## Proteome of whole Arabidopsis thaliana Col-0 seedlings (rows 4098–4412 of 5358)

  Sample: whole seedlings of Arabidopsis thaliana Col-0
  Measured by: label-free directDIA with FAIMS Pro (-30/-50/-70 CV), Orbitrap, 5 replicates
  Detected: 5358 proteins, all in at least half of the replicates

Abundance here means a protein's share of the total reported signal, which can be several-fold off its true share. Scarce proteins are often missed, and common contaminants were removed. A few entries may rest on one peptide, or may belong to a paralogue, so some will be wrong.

Id,Name,Abundance (ppm)
AGD12,ADP-ribosylation factor GTPase-activating protein AGD12,11
RFC5,Replication factor C subunit 5,11
At5g63440,UPF0235 protein At5g63440,11
At4g13500,transmembrane protein,11
AT5G58640,Selenoprotein%2C Rdx type,11
CBC1/CBC2,Serine/threonine-protein kinase 54,11
AT4G09620,Mitochondrial transcription termination factor family protein,11
OMR1,"Threonine dehydratase biosynthetic, chloroplastic",11
At3g15900,homoserine O-acetyltransferase,11
AT5G50630,Major facilitator superfamily protein,11
ARGAH1,"Arginase 1, mitochondrial",11
PSA2,"Protein PHOTOSYSTEM I ASSEMBLY 2, chloroplastic",11
At3g17770,Dihydroxyacetone kinase,11
AT5G57960.1,GTP-binding protein%2C HflX,11
At2g25830,Probable transcriptional regulatory protein At2g25830,11
CNX2,"GTP 3',8-cyclase, mitochondrial",11
VPS39,Vacuolar sorting protein 39,11
At1g55890,Small ribosomal subunit protein mS78 (rPPR3a),11
GH3.17,Indole-3-acetic acid-amido synthetase GH3.17,11
At4g12230,alpha/beta-Hydrolases superfamily protein,11
At4g32130,ER membrane protein complex subunit 7 homolog,11
PVA12,Vesicle-associated protein 1-2,11
At5g24010,Probable receptor-like protein kinase At5g24010,11
ECH,Golgi apparatus membrane protein-like protein ECHIDNA,11
CSP3,Cold shock domain-containing protein 3,11
AT2G37680,glucose-induced degradation-like protein,11
RHM3,"Trifunctional UDP-glucose 4,6-dehydratase/UDP-4-keto-6-deoxy-D-glucose 3,5-epimerase/UDP-4-keto-L-rhamnose-reductase RHM3",11
At5g57460,muniscin carboxy-terminal mu-like domain protein,11
At5g17010,D-xylose-proton symporter-like 2,11
AAAS,Aladin,11
AT4G36960,RNA-binding (RRM/RBD/RNP motifs) family protein,11
LIP1,Small GTPase LIP1,11
At3g17780,B-cell receptor-associated-like protein,11
RGTA1,Geranylgeranyl transferase type-2 subunit alpha 1,11
At5g42250,Alcohol dehydrogenase-like 7,11
HMGA,HMG-Y-related protein A,11
ACX1.2,Putative peroxisomal acyl-coenzyme A oxidase 1.2,11
AT1G24300,GYF domain-containing protein,11
AT1G73180,Eukaryotic translation initiation factor eIF2A family protein,11
DF1,Trihelix transcription factor DF1,11
AT1G77700,Pathogenesis-related thaumatin superfamily protein,11
ANTR1,"Sodium-dependent phosphate transport protein 1, chloroplastic",11
ECHIA,"Probable enoyl-CoA hydratase 1, peroxisomal",11
PHOS34,Universal stress protein PHOS34,11
LST8-1,Target of rapamycin complex subunit LST8-1,11
CAX1,Vacuolar cation/proton exchanger 1,11
PEX19-2,Peroxisome biogenesis protein 19-2,11
GPT2/GPT1,"Glucose-6-phosphate/phosphate translocator 2, chloroplastic",11
TOM20-4,Mitochondrial import receptor subunit TOM20-4,11
FPGS2,Folylpolyglutamate synthase,11
TPS1,"Alpha,alpha-trehalose-phosphate synthase [UDP-forming] 1",11
DUF7,DUF724 domain-containing protein 7,11
LPAT2,1-acyl-sn-glycerol-3-phosphate acyltransferase 2,11
AT3G07180,GPI transamidase component PIG-S-like protein,11
CSLE1,Cellulose synthase-like protein E1,11
G6PD2,"Glucose-6-phosphate 1-dehydrogenase 2, chloroplastic",11
At1g28580,GDSL esterase/lipase At1g28580,10
EIN2,Ethylene-insensitive protein 2,10
AT4G30720.1,FAD/NAD(P)-binding oxidoreductase family protein,10
PRA1E,PRA1 family protein E,10
At4g32050,neurochondrin family protein,10
TTG1,Protein TRANSPARENT TESTA GLABRA 1,10
GLO3,Peroxisomal (S)-2-hydroxyacid oxidase GLO3,10
At5g25070,neurofilament light protein,10
AT2G32850,Protein kinase superfamily protein,10
At2g46260,BTB/POZ domain-containing protein At2g46260,10
CPL2,RNA polymerase II C-terminal domain phosphatase-like 2,10
AT4G39820,Tetratricopeptide repeat (TPR)-like superfamily protein,10
RABA5C,Ras-related protein RABA5c,10
AT5G10070,RNase L inhibitor protein-like protein,10
AT1G05070,transmembrane protein%2C putative (DUF1068),10
At1g53645,hydroxyproline-rich glycoprotein family protein,10
At1g60000,RNA-binding (RRM/RBD/RNP motifs) family protein,10
At2g24580,Probable sarcosine oxidase,10
STL1,Probable glycosyltransferase STELLO1,10
ICR2,"Interactor of constitutive active ROPs 2, chloroplastic",10
At1g64355,1-acyl-sn-glycerol-3-phosphate acyltransferase,10
CAR8,Protein C2-DOMAIN ABA-RELATED 8,10
PAT07,Probable protein S-acyltransferase 7,10
AT5G30490,craniofacial development-like protein,10
APC3,Calcium-dependent mitochondrial ATP-magnesium/phosphate carrier protein 3,10
AT1G27430,GYF domain-containing protein,10
AT1G67950,RNA-binding (RRM/RBD/RNP motifs) family protein,10
CDKF-1,Cyclin-dependent kinase F-1,10
At2g38000,chaperone protein dnaJ-like protein,10
BSK8,Serine/threonine-protein kinase BSK8,10
SYP61,Syntaxin-61,10
FDC1,"Ferredoxin C 1, chloroplastic",10
SNL2,Paired amphipathic helix protein Sin3-like 2,10
HRD1B,ERAD-associated E3 ubiquitin-protein ligase HRD1B,10
RABA1A,Ras-related protein RABA1a,10
WNK8,Serine/threonine-protein kinase WNK8,10
AT3G60340,alpha/beta-Hydrolases superfamily protein,10
AT5G59730,exocyst subunit exo70 family protein H7,10
At5g14150,DUF642 domain-containing protein,10
At2g37990,Ribosome biogenesis regulatory protein homolog,10
AT4G12790,P-loop containing nucleoside triphosphate hydrolases superfamily protein,10
CUT1,3-ketoacyl-CoA synthase 6,10
CUL4,Cullin-4,10
At3g11800,Expp1 protein,10
LPE1,"Protein LOW PHOTOSYNTHETIC EFFICIENCY 1, chloroplastic",10
AT2G25950,PITH domain protein (DUF1000),10
At5g13260,myosin,10
At1g11820,"Glucan endo-1,3-beta-glucosidase 1",10
AT5G60170,RNA binding (RRM/RBD/RNP motifs) family protein,10
At4g14615,sporulation-specific protein,10
CPK1,Calcium-dependent protein kinase 1,10
AT1G30240,proline-%2C glutamic acid/leucine-rich protein,10
At3g01800,Ribosome recycling factor,10
PELPK1,Protein PELPK1,10
PDV2,Plastid division protein PDV2,10
PBE2,Proteasome subunit beta type-5-B,10
AT1G18660,zinc finger (C3HC4-type RING finger) family protein,10
AT4G22285,Ubiquitin C-terminal hydrolases superfamily protein,10
RH12,DEAD-box ATP-dependent RNA helicase 12,10
DGS1,"Protein DGS1, mitochondrial",10
PPC4-2,Probable protein phosphatase 2C 21,10
At3g03160,B-cell receptor-associated-like protein,10
PAHX,Phytanoyl-CoA dioxygenase,10
CBSCBSPB1,CBS domain-containing protein CBSCBSPB1,10
At2g04865,Protein MAIN-LIKE 2,10
AT2G11000,MAK10 homologue,10
At5g44600,S-adenosyl-L-methionine-dependent methyltransferases superfamily protein,10
CEP3,KDEL-tailed cysteine endopeptidase CEP3,10
ARPN,Basic blue protein,10
IWS1,Protein IWS1 homolog 1,10
AAE17,"Probable acyl-activating enzyme 17, peroxisomal",10
AMSH3,AMSH-like ubiquitin thioesterase 3,10
At1g14820,Sec14p-like phosphatidylinositol transfer family protein,10
AT3G47630,translocator assembly/maintenance protein,10
PNM1,Small ribosomal subunit protein mL104 (rPPR9),9.9
CESA2/CESA5/CESA6,Cellulose synthase A catalytic subunit 2 [UDP-forming],9.9
At1g16445,"tRNA (mnm(5)s(2)U34)-methyltransferase, chloroplastic",9.9
RABE1A,Ras-related protein RABE1a,9.9
RECA,"DNA repair protein recA homolog 1, chloroplastic",9.9
GAUT9,Probable galacturonosyltransferase 9,9.9
NPC3,Non-specific phospholipase C3,9.9
RNR1,Ribonucleoside-diphosphate reductase large subunit,9.9
GNL1,ARF guanine-nucleotide exchange factor GNL1,9.9
CBSDUF6,DUF21 domain-containing protein At4g33700,9.9
HCF164,"Thioredoxin-like protein HCF164, chloroplastic",9.9
NPF2.10,Protein NRT1/ PTR FAMILY 2.10,9.9
GGT3,Glutathione hydrolase 3,9.9
At4g27270,Probable NAD(P)H dehydrogenase (quinone) FQR1-like 1,9.9
CKL9/CKL6/CKL7,Casein kinase 1-like protein 9,9.9
AT5G61510,GroES-like zinc-binding alcohol dehydrogenase family protein,9.9
AT3G46430.1,ATP synthase,9.9
COBL7,COBRA-like protein 7,9.9
AT3G56820,RmlC-type cupin,9.8
CDA1,Cytidine deaminase 1,9.8
SRF7,Protein STRUBBELIG-RECEPTOR FAMILY 7,9.8
At2g31490,neuronal acetylcholine receptor subunit alpha-5,9.8
BCA3,Beta carbonic anhydrase 3,9.8
SBT4.1,Subtilisin-like protease SBT4.1,9.8
DEGP9,Protease Do-like 9,9.8
AT4G03200,catalytics,9.8
AAE1,Butanoate--CoA ligase AAE1,9.8
At1g43190,Polypyrimidine tract-binding protein homolog 3,9.8
AT4G18230,UDP-N-acetylglucosamine transferase subunit ALG14-like protein,9.7
FHY3,Protein FAR-RED ELONGATED HYPOCOTYL 3,9.7
NSN1,Guanine nucleotide-binding protein-like NSN1,9.7
At4g12130,"Putative transferase At4g12130, mitochondrial",9.7
PRA1B1,PRA1 family protein B1,9.7
GAE1,UDP-glucuronate 4-epimerase 1,9.7
SEC23A,Protein transport protein SEC23 A,9.7
CML12,Calmodulin-like protein 12,9.7
KAKU4,Protein KAKU4,9.6
At5g65960,GTP binding protein,9.6
TGA6/TGA2,Transcription factor TGA6,9.6
LDL1,Lysine-specific histone demethylase 1 homolog 1,9.6
GH3.1/GH3.3/GH3.5/…,Probable indole-3-acetic acid-amido synthetase GH3.1,9.6
ndhT,"NAD(P)H-quinone oxidoreductase subunit T, chloroplastic",9.6
FKBP53,Peptidyl-prolyl cis-trans isomerase FKBP53,9.6
At5g38640,NagB/RpiA/CoA transferase-like superfamily protein,9.6
VPS52,Vacuolar protein sorting-associated protein 52 A,9.6
ABCB6,ABC transporter B family member 6,9.6
SR,Serine racemase,9.6
REP,Rab escort protein 1,9.6
UGT73B3,UDP-glycosyltransferase 73B3,9.5
TOR,Serine/threonine-protein kinase TOR,9.5
LCY1,"Lycopene beta cyclase, chloroplastic",9.5
TOL5,TOM1-like protein 5,9.5
At2g18510,RNA-binding (RRM/RBD/RNP motifs) family protein,9.5
TPK1,Thiamine pyrophosphokinase 1,9.5
TRZ3,"tRNase Z TRZ3, mitochondrial",9.5
NAA25,N-terminal acetyltransferase B complex auxiliary subunit NAA25,9.4
At1g71950,Proteinase inhibitor%2C propeptide,9.4
RPA2A,Replication protein A 32 kDa subunit A,9.4
NEK6,Serine/threonine-protein kinase Nek6,9.4
LCB1,Long chain base biosynthesis protein 1,9.4
NUP205,Nuclear pore complex protein NUP205,9.4
EXPA5,Expansin-A5,9.4
AT5G64420.1,DNA polymerase V family,9.4
COG1,Conserved oligomeric Golgi complex subunit 1,9.4
AT2G18740.1,Small nuclear ribonucleoprotein family protein,9.4
CRK10,Cysteine-rich receptor-like protein kinase 10,9.4
XRCC1,DNA-repair protein XRCC1,9.4
At2g27140,HSP20-like chaperones superfamily protein,9.3
OTU5,OVARIAN TUMOR DOMAIN-containing deubiquitinating enzyme 5,9.3
SYP121,Syntaxin-121,9.3
AT1G75170,Sec14p-like phosphatidylinositol transfer family protein,9.3
BRIX1-2,Ribosome biogenesis protein BRX1 homolog 2,9.3
MSL9,Mechanosensitive ion channel protein 9,9.3
At1g77670,Pyridoxal phosphate (PLP)-dependent transferases superfamily protein,9.3
DGR1,"Protein DUF642 L-GALACTONO-1,4-LACTONE-RESPONSIVE GENE 1",9.3
At5g32450,RNA binding (RRM/RBD/RNP motifs) family protein,9.3
AT5G22020,Calcium-dependent phosphotriesterase superfamily protein,9.3
TUBA6,Tubulin alpha-6 chain,9.2
At4g18465,Probable pre-mRNA-splicing factor ATP-dependent RNA helicase DEAH9,9.2
CSP1,Cold shock protein 1,9.2
ATG3,Autophagy-related protein 3,9.2
At3g19810,"Large ribosomal RNA subunit accumulation protein YCED homolog 1, chloroplastic",9.2
UGT74E2,UDP-glycosyltransferase 74E2,9.2
FTSHI5,"Probable inactive ATP-dependent zinc metalloprotease FTSHI 5, chloroplastic",9.2
AT5G22340.1,NF-kappa-B inhibitor-like protein,9.2
BAG4,BAG family molecular chaperone regulator 4,9.2
RRC1,Protein RRC1,9.2
COG8,Conserved oligomeric Golgi complex subunit 8,9.2
LESV,"Protein LIKE EARLY STARVATION, chloroplastic",9.2
CSU2,Protein COP1 SUPPRESSOR 2,9.2
SAC9,Probable phosphoinositide phosphatase SAC9,9.2
RRP5,rRNA biogenesis protein RRP5,9.2
AT5G11700,ephrin type-B receptor,9.2
CYP72A15,Cytochrome P450 72A15,9.1
RABG3C,Ras-related protein RABG3c,9.1
PUX11,Plant UBX domain-containing protein 11,9.1
HTH,Protein HOTHEAD,9.1
DDB1B,DNA damage-binding protein 1b,9.1
AT5G09620,Octicosapeptide/Phox/Bem1p family protein,9.1
CDKC-1/CDKC-2,Cyclin-dependent kinase C-1,9.1
At1g31850,Probable methyltransferase PMT20,9.1
SCPL27,Serine carboxypeptidase-like 27,9.1
At5g64030,Probable methyltransferase PMT26,9.1
ASB1,"Anthranilate synthase beta subunit 1, chloroplastic",9
PYRR,"Riboflavin biosynthesis protein PYRR, chloroplastic",9
TGD1,"Protein TRIGALACTOSYLDIACYLGLYCEROL 1, chloroplastic",9
LSM7,Sm-like protein LSM7,9
CM1,"Chorismate mutase 1, chloroplastic",9
VPS32.2,Vacuolar protein sorting-associated protein 32 homolog 2,9
ALB4,"ALBINO3-like protein 1, chloroplastic",9
IP5P3,Type IV inositol polyphosphate 5-phosphatase 3,9
PAL4,Phenylalanine ammonia-lyase 4,9
AT1G05087,dentin sialophosphoprotein,9
ICMEL1,Probable isoprenylcysteine alpha-carbonyl methylesterase ICMEL1,9
AT3G56430.1,import inner membrane translocase subunit,8.9
AT3G08840,D-alanine-D-alanine ligase family,8.9
PER21,Peroxidase 21,8.9
AT4G15820.1,ABC subfamily C protein,8.9
UGT92A1,UDP-glycosyltransferase 92A1,8.9
AT4G01290,chorismate synthase,8.9
ABCF5,ABC transporter F family member 5,8.9
AXL1,NEDD8-activating enzyme E1 regulatory subunit AXL,8.9
AT3G28460,methyltransferase,8.9
MIRO2,Mitochondrial Rho GTPase 2,8.9
CCT6B,T-complex protein 1 subunit zeta 2,8.8
AT4G33540,metallo-beta-lactamase family protein,8.8
URH2,Probable uridine nucleosidase 2,8.8
SBT1.2,Subtilisin-like protease SBT1.2,8.8
RER1A,Protein RER1A,8.8
COI1,Coronatine-insensitive protein 1,8.8
GAUT1,Polygalacturonate 4-alpha-galacturonosyltransferase,8.8
MEB1,Membrane protein of ER body 1,8.8
PAT1H1,Protein PAT1 homolog 1,8.8
TET7,Tetraspanin-7,8.7
At1g63310,Uncharacterized protein At1g63310,8.7
MBD11,Methyl-CpG-binding domain-containing protein 11,8.7
TOL9,TOM1-like protein 9,8.7
GAUT10,Probable galacturonosyltransferase 10,8.7
ECH2,"Enoyl-CoA hydratase 2, peroxisomal",8.7
SPR1,Protein SPIRAL1,8.7
AT1G30880,Uncharacterized protein,8.7
JAL20,Jacalin-related lectin 20,8.7
TIR,Toll/interleukin-1 receptor-like protein,8.7
GMII,Alpha-mannosidase 2,8.7
At5g16150,Plastidic glucose transporter 4,8.7
AKR4C11,Aldo-keto reductase family 4 member C11,8.6
KIN10,SNF1-related protein kinase catalytic subunit alpha KIN10,8.6
AT3G59650,mitochondrial ribosomal protein L51/S25/CI-B8 family protein,8.6
ABCC8,ABC transporter C family member 8,8.6
At1g50575,Putative lysine decarboxylase family protein,8.6
AT4G33625,vacuole protein,8.6
TOM20-2,Mitochondrial import receptor subunit TOM20-2,8.6
PAS1,Peptidyl-prolyl cis-trans isomerase PASTICCINO1,8.6
At5g14240,Thioredoxin superfamily protein,8.6
At1g22440,Alcohol dehydrogenase-like 2,8.6
RFC1,Replication factor C subunit 1,8.6
AT2G37540,NAD(P)-binding Rossmann-fold superfamily protein,8.6
AT3G13845,transmembrane protein,8.6
At1g69460,Transmembrane emp24 domain-containing protein p24delta10,8.6
At2g20330,Transducin/WD40 repeat-like superfamily protein,8.6
At2g02400,NAD(P)-binding Rossmann-fold superfamily protein,8.6
ADT2,"Arogenate dehydratase/prephenate dehydratase 2, chloroplastic",8.6
PUX2,Plant UBX domain-containing protein 2,8.5
BBD1,Bifunctional nuclease 1,8.5
SYP32,Syntaxin-32,8.5
At2g27260,Late embryogenesis abundant (LEA) hydroxyproline-rich glycoprotein family,8.5
OS9,Protein OS-9 homolog,8.5
Mge2,"GrpE protein homolog 2, mitochondrial",8.5
SUN2,SUN domain-containing protein 2,8.5
At1g06960/U2B'',U2 small nuclear ribonucleoprotein B'' 2,8.5
WDL5,Protein WVD2-like 5,8.4
RPL21M,Large ribosomal subunit protein bL21m,8.4
PAP15,Purple acid phosphatase 15,8.4
CLPX1,"CLP protease regulatory subunit CLPX1, mitochondrial",8.4
At2g32450,Uncharacterized TPR repeat-containing protein At2g32450,8.4
NOA1,"NO-associated protein 1, chloroplastic/mitochondrial",8.4
EXO70A1,Exocyst complex component EXO70A1,8.4
AT1G19480,DNA glycosylase superfamily protein,8.4
At1g72090,Methylthiotransferase,8.3
AT3G05090.1,Transducin/WD40 repeat-like superfamily protein,8.3
At1g67785,Uncharacterized protein At1g67785,8.3
CIA1,Protein CIA1,8.3
AT3G19990,E3 ubiquitin-protein ligase,8.3
BSK2,Serine/threonine-protein kinase BSK2,8.3
At1g80270,"Pentatricopeptide repeat-containing protein At1g80270, mitochondrial",8.3